## Pik3r5 Phosphoinositide 3-kinase regulatory subunit 5, Mus musculus

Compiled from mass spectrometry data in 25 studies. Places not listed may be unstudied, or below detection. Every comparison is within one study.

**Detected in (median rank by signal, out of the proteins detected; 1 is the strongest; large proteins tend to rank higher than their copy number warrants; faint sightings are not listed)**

- lung neutrophils | #2600 of 4200 (1 study)
- microglia | #3300 of 6500 (6 studies, 2700 to 4100)
- bone marrow-derived macrophages | #3300 of 6400 (4 studies, 3200 to 3700)
- IMG microglial cells | #3700 of 7700 (2 studies, 3300 to 4200)
- spinal cord macrophages | #4200 of 8400 (1 study)
- CD8 T cells | #4100 of 6700 (2 studies, 3700 to 4500)
- thymus | #4600 of 8000 (1 study)
- preosteoclasts | #3900 of 5600 (1 study)
- RAW264.7 cells | #4300 of 6200 (1 study)
- bone marrow inflammatory monocytes | #4500 of 6700 (1 study)
- cultured microglia | #4700 of 7000 (1 study)

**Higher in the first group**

- Compound 27 Elovl1 inhibitor (5 days) vs vehicle [cytoplasmic fraction of bone marrow cells from INR leukemic mice co-cultured with bone marrow endothelial cells]: 2.8-fold (n=3)
- Compound 27 Elovl1 inhibitor (7 days) vs vehicle [membrane fraction of bone marrow cells from INR leukemic mice co-cultured with bone marrow endothelial cells]: 1.8-fold (n=3)
- LPS (10 ng/ml, 24 h) vs untreated [bone marrow-derived macrophages differentiated in vitro with M-CSF from C57BL/6J mice]: 1.7-fold (n=4)
- medium from Atg7 knockout adipocytes vs medium from wild type adipocytes, both on high-fat diet [medium conditioned for 24 h by gonadal white adipose tissue adipocytes from high-fat-diet-fed mice]: 1.7-fold (n=4)
- Pam3CSK4 priming then transfected Kdo2-lipid A vs untreated [immortalized bone-marrow-derived macrophages from mice]: 3.1-fold (n=3)
- Pam3CSK4 priming then transfected lipid IVa vs untreated [immortalized bone-marrow-derived macrophages from mice]: 2.8-fold (n=3)
- CpG vs mock [MutuDC dendritic cell line from mouse]: 2.6-fold (n=3)

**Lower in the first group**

- CD3/CD28 activation for 24 h vs non-stimulated, empty vector [primary CD4+ T cells from mice transduced with an empty vector]: 1.5-fold (n=4)
- CD3/CD28 activation for 48 h vs non-stimulated, empty vector [primary CD4+ T cells from mice transduced with an empty vector]: 1.8-fold (n=4)
- APP NL-G-F knock-in vs wild type, 6 months old [CD11b-positive microglia isolated from cerebrum of mice]: 1.6-fold (n=3)
- APP NL-G-F knock-in vs wild type, 12 months old [CD11b-positive microglia isolated from cerebrum of mice]: 2-fold (n=3)